# Itgb6, Integrin beta-6, Rattus norvegicus [Q6AYF4]

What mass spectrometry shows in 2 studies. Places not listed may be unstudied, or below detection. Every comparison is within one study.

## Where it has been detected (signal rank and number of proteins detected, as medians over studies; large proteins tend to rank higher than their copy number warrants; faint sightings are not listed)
- glomerulus: #1500 of 6200 (1 study)
- heart ventricle: #890 of 2100 (1 study)
- kidney tubules: #2800 of 5900 (1 study)

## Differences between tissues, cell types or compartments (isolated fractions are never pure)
- tubules vs glomeruli, after ex vivo perifusion, in Rattus norvegicus: 3.3-fold lower (n=3)